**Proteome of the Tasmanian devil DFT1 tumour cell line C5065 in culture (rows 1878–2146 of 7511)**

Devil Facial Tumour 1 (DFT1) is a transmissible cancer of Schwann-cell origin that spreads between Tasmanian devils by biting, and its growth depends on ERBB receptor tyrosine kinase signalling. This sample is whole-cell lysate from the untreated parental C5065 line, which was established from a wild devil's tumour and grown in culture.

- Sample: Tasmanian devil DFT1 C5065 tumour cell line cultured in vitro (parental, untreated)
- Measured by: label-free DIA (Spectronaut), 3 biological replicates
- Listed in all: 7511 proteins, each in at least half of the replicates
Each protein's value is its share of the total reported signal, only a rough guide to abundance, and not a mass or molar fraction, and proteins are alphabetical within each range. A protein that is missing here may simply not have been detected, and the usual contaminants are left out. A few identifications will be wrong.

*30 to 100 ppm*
gene name	accession	name
A0A7N4PU74	A0A7N4PU74	PWI domain-containing protein
ABCB11	G3WW89	ATP binding cassette subfamily B member 11
ABI1	A0A7N4V714	Abl interactor 1
ACACA	A0A7N4PUT0	Acetyl-CoA carboxylase 1
ACAD11	G3WRZ4	Acyl-CoA dehydrogenase family member 11
ACADL	A0A7N4NTD1	Long-chain specific acyl-CoA dehydrogenase, mitochondrial
ACER3	A0A7N4NZ89	Alkaline ceramidase
ACSBG2	G3W331	AMP-dependent synthetase/ligase domain-containing protein
ACTA1	G3WM41	Actin alpha 1, skeletal muscle
ACTR10	A0A7N4P0V6	Actin related protein 10
ADPGK	A0A7N4Q1M3	ADP dependent glucokinase
AGFG1	A0A7N4P9T7	ArfGAP with FG repeats 1
AGPAT1	A0A7N4PCN0	1-acyl-sn-glycerol-3-phosphate acyltransferase
AHCYL2	G3W7X0	Adenosylhomocysteinase like 2
AMACR	A0A7N4V1M2	Alpha-methylacyl-CoA racemase
ANKFY1	G3VL22	Ankyrin repeat and FYVE domain containing 1
AP2S1	A0A7N4NFY8	AP-2 complex subunit sigma
AP3D1	A0A7N4NX92	Adaptor related protein complex 3 subunit delta 1
ARFIP1	A0A7N4NTH3	ADP ribosylation factor interacting protein 1
ARGLU1	A0A7N4PI55	Arginine and glutamate rich 1
ARHGEF6	A0A7N4V5B7	Rac/Cdc42 guanine nucleotide exchange factor 6
ARHGEF7	A0A7N4P4Z9	Rho guanine nucleotide exchange factor 7
ARL2	G3VKZ5	ADP-ribosylation factor-like protein 2
ATP5MJ	G3WP00	ATP synthase membrane subunit j
AUH	A0A7N4PMW6	AU RNA binding methylglutaconyl-CoA hydratase
AURKA	A0A7N4Q0Y3	Aurora kinase
BCCIP	A0A7N4PER4	BRCA2 and CDKN1A-interacting protein
BMS1	G3VRJ7	Bms1-type G domain-containing protein
BPNT2	A0A7N4NI74	3'(2'), 5'-bisphosphate nucleotidase 2
C1orf131	A0A7N4NY94	Chromosome 1 open reading frame 131
CAMK2B	G3WQP9	calcium/calmodulin-dependent protein kinase
CAVIN1	A0A7N4PSG8	Caveolae associated protein 1
CAVIN3	A0A7N4PJ29	Caveolae associated protein 3
CD47	A0A7N4NVV5	Leukocyte surface antigen CD47
CD58	G3WY82	Ig-like domain-containing protein
CDC42BPB	G3VWL5	non-specific serine/threonine protein kinase
CDK1	G3WXJ4	Cyclin dependent kinase 1
CERS2	G3WHV7	Ceramide synthase 2
CETN2	G3WRI8	EF-hand domain-containing protein
CHM	G3WZ60	Uncharacterized protein
CISD1	A0A7N4P1B0	CDGSH iron sulfur domain 1
CLTB	A0A7N4NFR1	Clathrin light chain
COASY	A0A7N4NFX2	Coenzyme A synthase
COL14A1	G3X1N9	Collagen type XIV alpha 1 chain
COL5A3	A0A7N4V4D7	Fibrillar collagen NC1 domain-containing protein
COMTD1	A0A7N4PNT9	Catechol-O-methyltransferase domain containing 1
COPS5	A0A7N4NZY5	COP9 signalosome subunit 5
COQ6	G3VLC7	Ubiquinone biosynthesis monooxygenase COQ6, mitochondrial
CPSF3	G3VY42	Cleavage and polyadenylation specific factor 3
CRAT	A0A7N4NK82	Carnitine O-acetyltransferase
CTNNB1	G3W2X0	Catenin beta 1
CTSC	A0A7N4PWD4	Dipeptidyl peptidase 1
CTSH	A0A7N4PI91	Cathepsin H
CUL3	G3VDG5	Cullin 3
CUL4A	G3WWG3	Cullin 4A
DACH2	G3X0B5	SKI/SNO/DAC domain-containing protein
DERL1	A0A7N4PEA7	Derlin
DHODH	A0A7N4V203	Dihydroorotate dehydrogenase (quinone), mitochondrial
DHPS	A0A7N4PTL8	Deoxyhypusine synthase
DHRS7	A0A7N4NVW2	Dehydrogenase/reductase 7
DHX16	A0A7N4NJG6	RNA helicase
DIP2B	G3VU77	Disco interacting protein 2 homolog B
DNAH1	G3VHQ9	Dynein axonemal heavy chain 1
DNAJC13	A0A7N4PKV6	DnaJ heat shock protein family (Hsp40) member C13
DPF2	A0A7N4PNX2	Double PHD fingers 2
DRG2	G3W0D7	Developmentally regulated GTP binding protein 2
EBF2	A0A7N4V3Y1	EBF transcription factor 2
EIF2B1	G3WTD1	Translation initiation factor eIF-2B subunit alpha
EIF2B3	A0A7N4P3I4	Eukaryotic translation initiation factor 2B subunit gamma
ELAC2	A0A7N4P121	Zinc phosphodiesterase ELAC protein 2
ELOA	G3VV89	TFIIS N-terminal domain-containing protein
EMC6	A0A7N4PHV9	ER membrane protein complex subunit 6
EPDR1	A0A7N4P6K6	Mammalian ependymin-related protein 1
EPS15L1	A0A7N4Q1Y7	Epidermal growth factor receptor pathway substrate 15 like 1
ERGIC3	A0A7N4NIB6	Endoplasmic reticulum-Golgi intermediate compartment protein
ERLIN2	G3WV19	Erlin
ERO1B	A0A7N4PHA3	Endoplasmic reticulum oxidoreductase 1 beta
EXOG	A0A7N4PPX2	Exo/endonuclease G
FAM136A	G3WG72	Protein FAM136A
FBXO22	G3WWR0	FIST C-domain domain-containing protein
FCHO1	A0A7N4PZB7	F-BAR domain only protein 1
FIP1L1	A0A7N4NZ63	Pre-mRNA 3'-end-processing factor FIP1
FLOT2	A0A7N4PID2	Flotillin
FMR1	G3WIB3	Fragile X messenger ribonucleoprotein 1
FUNDC2	G3VQK3	FUN14 domain containing 2
G3VY31	G3VY31	Chloride intracellular channel protein
G3W050	G3W050	PX domain-containing protein
GALNT1	G3WXZ3	Polypeptide N-acetylgalactosaminyltransferase
GATAD2B	G3WBX7	GATA zinc finger domain containing 2B
GCA	A0A7N4NKJ1	Grancalcin
GET4	G3WJG0	Guided entry of tail-anchored proteins factor 4
GHITM	G3VX05	Growth hormone inducible transmembrane protein
GLRX	A0A7N4V0D0	Glutaredoxin-1
GLYR1	A0A7N4P859	Cytokine-like nuclear factor N-PAC
GNL2	G3WG05	Nucleolar GTP-binding protein 2
GOLGA2	G3X344	Golgin subfamily A conserved domain-containing protein
GRN	G3WTW8	Granulins domain-containing protein
GTF2B	A0A7N4PIH1	Transcription initiation factor IIB
GUK1	G3WPR0	guanylate kinase
HACD3	A0A7N4NWJ6	Very-long-chain (3R)-3-hydroxyacyl-CoA dehydratase
HAT1	A0A7N4NR93	Histone acetyltransferase type B catalytic subunit
HDGFL3	G3X107	HDGF like 3
HDHD5	G3VJZ5	Haloacid dehalogenase like hydrolase domain containing 5
HGSNAT	G3X2X7	DUF5009 domain-containing protein
HIBADH	G3WS52	3-hydroxyisobutyrate dehydrogenase
HMGA2	A0A7N4PU42	High mobility group AT-hook 2
HMGCS1	A0A7N4PZ86	Hydroxymethylglutaryl-CoA synthase
HNRNPLL	A0A7N4V281	Heterogeneous nuclear ribonucleoprotein L like
HNRNPUL1	G3VUD8	Heterogeneous nuclear ribonucleoprotein U like 1
HSDL1	G3WG30	Hydroxysteroid dehydrogenase like 1
ILKAP	A0A7N4NNS9	PPM-type phosphatase domain-containing protein
INF2	G3WBB9	Inverted formin 2
INTS3	A0A7N4PX57	Integrator complex subunit 3
ISCU	A0A7N4UXC3	Iron-sulfur cluster assembly enzyme
ITGA7	G3W6Y5	Integrin subunit alpha 7
IWS1	A0A7N4PE12	Interacts with SUPT6H, CTD assembly factor 1
JCAD	G3WNR5	Junctional cadherin 5 associated
KDELR2	G3VQY4	ER lumen protein-retaining receptor
KIF21A	A0A7N4NMB4	Kinesin motor domain-containing protein
KYAT1	G3X3N3	Kynurenine aminotransferase 1
LACTB	G3WXQ4	Lactamase beta
LACTB2	G3WJP4	Endoribonuclease LACTB2
LOC100917353	A0A7N4P849	ATP binding cassette subfamily B member 1
LOC100919594	A0A7N4V1M0	NACHT domain-containing protein
LOC100919759	A0A7N4V0J7	Alpha-L-fucosidase
LOC100922461	A0A7N4PG28	Cytochrome c oxidase subunit 6B1
LOC100929673	A0A7N4V0A1	Histone H2B
LOC100934323	G3W4E4	DNA (cytosine-5)-methyltransferase
LRCH1	G3W861	Leucine rich repeats and calponin homology domain containing 1
LYAR	A0A7N4NWM7	Ly1 antibody reactive
MACF1	A0A7N4PX91	Microtubule actin crosslinking factor 1
MARCKSL1	A0A7N4PS40	MARCKS like 1
MDN1	G3WS49	Midasin
ME1	A0A7N4PD77	Malic enzyme
MINDY3	G3WFZ5	Ubiquitin carboxyl-terminal hydrolase MINDY
MKI67	A0A7N4PSM1	FHA domain-containing protein
MLIP	A0A7N4PGF7	Muscular LMNA interacting protein
MPC1	A0A7N4PN23	Mitochondrial pyruvate carrier
MRPL52	A0A7N4NN31	Large ribosomal subunit protein mL52
MRPS15	G3X124	Small ribosomal subunit protein uS15m
MRPS17	A0A7N4PB44	Mitochondrial ribosomal protein S17
MRPS22	G3WC26	Mitochondrial ribosomal protein S22
MRPS27	A0A7N4NU88	Mitochondrial ribosomal protein S27
MRPS30	A0A7N4PQW6	Mitochondrial ribosomal protein S30
MRPS7	G3X290	Mitochondrial ribosomal protein S7
MVP	A0A7N4NSX3	Major vault protein
MYG1	G3VSV9	MYG1 exonuclease
MYO5A	A0A7N4PEU8	Myosin VA
NAA50	A0A7N4NXA7	N-alpha-acetyltransferase 50, NatE catalytic subunit
NAE1	A0A7N4NJA7	NEDD8-activating enzyme E1 regulatory subunit
NCBP1	G3WTF4	Nuclear cap binding protein subunit 1
NCDN	G3WWQ3	Neurochondrin
NDUFA8	G3WCZ2	NADH dehydrogenase [ubiquinone] 1 alpha subcomplex subunit 8
NEK7	A0A7N4PT69	NIMA related kinase 7
NME3	A0A7N4PZZ1	Nucleoside diphosphate kinase
NPLOC4	A0A7N4NWT8	NPL4 homolog, ubiquitin recognition factor
NQO1	G3WR78	NAD(P)H quinone dehydrogenase 1
NTMT1	G3WAY1	N-terminal Xaa-Pro-Lys N-methyltransferase 1
NUDCD1	A0A7N4PET1	NudC domain-containing protein 1
NUDCD2	A0A7N4V7R4	NudC domain containing 2
NUP43	G3WYT6	Nucleoporin 43
NUP58	G3WKH5	Nucleoporin 58
NUP62	G3VGJ1	Nucleoporin NSP1-like C-terminal domain-containing protein
OSBPL8	A0A7N4PDI6	Oxysterol-binding protein
PACSIN3	A0A7N4NQB1	Protein kinase C and casein kinase substrate in neurons 3
PARL	A0A7N4PV17	Peptidase S54 rhomboid domain-containing protein
PBXIP1	G3VNB2	PBX homeobox interacting protein 1
PCCB	G3VIF8	Propionyl-CoA carboxylase subunit beta
PDCD4	A0A7N4V7F6	Programmed cell death protein 4
PDE12	A0A7N4NMJ1	Phosphodiesterase 12
PDLIM7	G3WMJ8	PDZ and LIM domain 7
PES1	G3VJG7	Pescadillo homolog
PEX14	A0A7N4PGF3	Peroxisomal membrane protein PEX14
PFDN4	A0A7N4NNE9	Prefoldin subunit 4
PFN2	A0A7N4PCY6	Profilin
PGP	A0A7N4PD25	Phosphoglycolate phosphatase
PHF6	A0A7N4V5M7	PHD finger protein 6
PHRF1	G3VP21	PHD and ring finger domains 1
PI4K2A	G3X0S2	Phosphatidylinositol 4-kinase type 2
PIGK	G3VQR1	GPI-anchor transamidase
PLCB3	G3VQM9	1-phosphatidylinositol 4,5-bisphosphate phosphodiesterase
PLCH1	G3WFA8	Phosphoinositide phospholipase C
PLRG1	G3WN54	Pleiotropic regulator 1
PNN	A0A7N4V1J4	Pinin
POLDIP3	A0A7N4NWE6	DNA polymerase delta interacting protein 3
PPM1A	A0A7N4P4U6	protein-serine/threonine phosphatase
PPM1B	A0A7N4P668	protein-serine/threonine phosphatase
PPP1CC	G3WK06	Serine/threonine-protein phosphatase
PPP2CB	G3W324	Serine/threonine-protein phosphatase
PPP5C	G3VLF4	Serine/threonine-protein phosphatase
PRKAR2B	G3WDD3	Protein kinase cAMP-dependent type II regulatory subunit beta
PRPF38A	A0A7N4PRN1	Pre-mRNA-splicing factor 38B
PSME4	A0A7N4NHV8	Proteasome activator subunit 4
PSMG1	G3W230	Proteasome assembly chaperone 1
PTBP3	G3WJZ5	Polypyrimidine tract binding protein 3
PTPA	G3VB42	Serine/threonine-protein phosphatase 2A activator
PTPN11	A0A7N4NKH1	Tyrosine-protein phosphatase non-receptor type
PYM1	A0A7N4PWJ8	PYM homolog 1, exon junction complex associated factor
QSOX2	A0A7N4NR59	Sulfhydryl oxidase
RAB8B	A0A7N4NNN4	RAB8B, member RAS oncogene family
RAE1	A0A7N4PPG5	Ribonucleic acid export 1
RAI14	G3WD40	Retinoic acid induced 14
RALB	G3WHN5	RAS like proto-oncogene B
RANBP3	A0A7N4Q233	NADH dehydrogenase [ubiquinone] 1 alpha subcomplex subunit 11
RBM12B	G3WRK8	RNA binding motif protein 12B
RBM17	G3WGR4	Splicing factor 45
RBM19	G3WFZ1	RRM domain-containing protein
RBM23	G3WIA4	RNA binding motif protein 23
RBM26	A0A7N4PQI0	RNA binding motif protein 26
RBMS1	G3WG09	RNA binding motif single stranded interacting protein 1
RELA	A0A7N4NSI6	RELA proto-oncogene, NF-kB subunit
RFC5	A0A7N4NL47	Replication factor C subunit 5
RNGTT	A0A7N4NH18	mRNA-capping enzyme
RPAP3	G3VEV4	RNA-polymerase II-associated protein 3-like C-terminal domain-containing protein
RPF2	G3VH44	Ribosome production factor 2 homolog
RPRD1A	A0A7N4PDN0	Regulation of nuclear pre-mRNA domain-containing protein
RRM2	G3VT20	Ribonucleotide reductase regulatory subunit M2
RRP1B	A0A7N4V4E0	Ribosomal RNA processing 1B
RRP9	A0A7N4NMH3	Ribosomal RNA processing 9, U3 small nucleolar RNA binding protein
SDHAF2	G3WFA3	Succinate dehydrogenase assembly factor 2, mitochondrial
SHMT1	A0A7N4NMR3	Serine hydroxymethyltransferase
SKIC8	G3WZM2	WD repeat domain 61
SLC25A40	A0A7N4PYP4	Mitochondrial glutathione transporter SLC25A40
SLIT2	A0A7N4PZ55	Slit guidance ligand 2
SMARCB1	A0A7N4V5S0	SWI/SNF related, matrix associated, actin dependent regulator of chromatin, subfamily b, member 1
SMC2	G3VNV4	Structural maintenance of chromosomes protein
SNX9	A0A7N4NLF0	Sorting nexin
SOX10	G3W2Q6	SRY-box transcription factor 10
SPCS1	A0A7N4PV24	Signal peptidase complex subunit 1
SPRYD4	A0A7N4V2D0	SPRY domain containing 4
SRA1	A0A7N4NSQ7	Steroid receptor RNA activator 1
SRBD1	A0A7N4PT79	S1 RNA binding domain 1
SRSF9	A0A7N4P817	Serine and arginine rich splicing factor 9
ST3GAL1	A0A7N4NWK0	ST3 beta-galactoside alpha-2,3-sialyltransferase 1
STX5	A0A7N4NZV2	Syntaxin 5
TAF15	G3VK30	TATA-box binding protein associated factor 15
TBC1D15	A0A7N4PMI6	TBC1 domain family member 15
TBC1D19	G3W831	TBC1 domain family member 19
TDRD1	G3WN19	Tudor domain containing 1
TIAL1	G3WGV0	TIA1 cytotoxic granule associated RNA binding protein like 1
TIMM10	A0A7N4V7Y0	Mitochondrial import inner membrane translocase subunit
TIMM23B	A0A7N4NJ55	Mitochondrial import inner membrane translocase subunit TIM23
TIMM29	A0A7N4UYD7	Translocase of inner mitochondrial membrane 29
TK2	A0A7N4UYM8	Thymidine kinase 2
TMEM167A	A0A7N4NUE7	Protein kish
TNS3	A0A7N4PEM8	Tensin 3
TOE1	A0A7N4NPQ2	Target of EGR1, exonuclease
TRAPPC4	G3WA41	Trafficking protein particle complex subunit
TREX2	A0A7N4PT14	exodeoxyribonuclease III
TRIM26	G3VJF8	Tripartite motif containing 26
TRMT2A	A0A7N4PTA4	tRNA (uracil(54)-C(5))-methyltransferase
TSG101	G3WRC7	Tumor susceptibility 101
TSNAX	A0A7N4NT88	Translin associated factor X
TSR2	A0A7N4NIK6	Pre-rRNA-processing protein TSR2 homolog
TTC26	G3W1H0	Intraflagellar transport protein 56
UBA3	G3WUU3	NEDD8-activating enzyme E1 catalytic subunit
UTP4	G3WHE4	UTP4 small subunit processome component
VPS26B	A0A7N4PGS7	VPS26, retromer complex component B
VPS36	A0A7N4PUD8	Vacuolar protein-sorting-associated protein 36
WASF2	G3VQY7	Wiskott-Aldrich syndrome protein family member
WASHC1	G3WP97	WH2 domain-containing protein
WASHC5	G3VVD8	WASH complex subunit 5
WASL	A0A7N4PI49	WASP like actin nucleation promoting factor
WDR3	G3VRX1	WD repeat domain 3
WFS1	G3WW98	Wolframin ER transmembrane glycoprotein
XPO5	A0A7N4V720	Exportin 5
YIPF4	G3VB38	Protein YIPF
YME1L1	A0A7N4P4F7	AAA+ ATPase domain-containing protein
YTHDF3	G3W6E6	YTH domain-containing family protein